## Rattus norvegicus Srpk3 (SRSF protein kinase 3)

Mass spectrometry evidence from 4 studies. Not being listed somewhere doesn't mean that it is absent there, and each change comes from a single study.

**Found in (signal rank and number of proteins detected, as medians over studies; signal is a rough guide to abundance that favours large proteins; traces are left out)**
• left atrium	rank 2300 of 5600 (1 study)
• right atrium	rank 2500 of 5700 (1 study)
• right ventricle	rank 2500 of 5300 (1 study)
• left ventricle	rank 2800 of 5400 (1 study)
• heart	rank 3600 of 6700 (1 study)

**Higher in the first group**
• 1 day of differentiation vs undifferentiated myoblasts — membrane-enriched fraction of rat L6 myoblast cell line differentiated into myotubes — 2.1× (n=3)
• 3 days of differentiation vs undifferentiated myoblasts — membrane-enriched fraction of rat L6 myoblast cell line differentiated into myotubes — 2.8× (n=3)
• 7-day myotubes vs undifferentiated myoblasts — membrane-enriched fraction of rat L6 myoblast cell line differentiated into myotubes — 2.8× (n=3)

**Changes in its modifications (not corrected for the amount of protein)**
• S352 phosphorylation (A0A0G2KAH6): hyperosmotic stress vs untreated — differentiated rat L6 myotubes — 2.1× lower (n=3)
• S355 phosphorylation (A0A0G2KAH6): DNP vs untreated — differentiated rat L6 myotubes — 19× lower (n=4)
• S356 phosphorylation (A0A0G2KAH6): hyperosmotic stress vs untreated — differentiated rat L6 myotubes — 3.7× lower (n=3)
• S357 phosphorylation (A0A0G2KAH6): hyperosmotic stress vs untreated — differentiated rat L6 myotubes — 2× lower (n=3)